# PA 18:0_20:4

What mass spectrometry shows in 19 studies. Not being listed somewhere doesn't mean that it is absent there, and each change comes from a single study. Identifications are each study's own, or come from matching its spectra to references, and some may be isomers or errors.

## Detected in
  brain (Mus musculus) [2 studies]
  liver (Mus musculus) [2 studies]
  whole body (Haemonchus contortus) [1 study]
  tongue (Homo sapiens) [1 study]
  blood plasma (Homo sapiens) [1 study]
  hippocampus (Homo sapiens) [1 study]
  iPSC-derived microglia (Homo sapiens) [1 study]
  HAP1 cells (Homo sapiens) [1 study]
  HEK293 cells (Homo sapiens) [1 study]
  basal ganglia (Mus musculus) [1 study]
  cerebellum (Mus musculus) [1 study]
  hippocampus (Mus musculus) [1 study]
  hypothalamus (Mus musculus) [1 study]
  medulla (Mus musculus) [1 study]
  midbrain (Mus musculus) [1 study]
  olfactory bulb (Mus musculus) [1 study]
  pons (Mus musculus) [1 study]
  thalamus (Mus musculus) [1 study]
  retina (Mus musculus) [1 study]
  lung airways (Mus musculus) [1 study]
  adipose tissue (Mus musculus) [1 study]
  liver tumor (Mus musculus) [1 study]
  cerebrum (Mus musculus) [1 study]
  spinal cord (Mus musculus) [1 study]
  bone marrow-derived macrophages (Mus musculus) [1 study]
  cortex (Mus musculus) [1 study]
  hippocampus (Rattus norvegicus) [1 study]
  optic tectum (Xenopus laevis) [1 study]

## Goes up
  cerebellum of male and female C57BL/6NCrl mice | 16 weeks vs 3 weeks old | 3.3-fold (n=16)

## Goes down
  cerebrum of adult CST fl/fl mice | sulfatide deficiency vs control | 1.8-fold (n=6)

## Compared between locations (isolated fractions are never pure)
  Mus musculus | cerebellum vs cerebral cortex, both 16 weeks old | 2.2-fold higher (n=16)